## Triticum aestivum LOC123069208 (Malate dehydrogenase) [A0A3B5Y7Z1]

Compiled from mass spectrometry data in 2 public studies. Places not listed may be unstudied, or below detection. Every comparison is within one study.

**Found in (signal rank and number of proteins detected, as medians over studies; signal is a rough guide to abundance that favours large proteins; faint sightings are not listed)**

• root	rank 150 of 6100 (1 study)
• yeast bread (Triticum aestivum with Saccharomyces cerevisiae)	rank 500 of 1400 (1 study)
• sourdough bread (microbial community with Triticum aestivum)	rank 1000 of 1800 (1 study)
• wheat flour	rank 1100 of 1900 (1 study)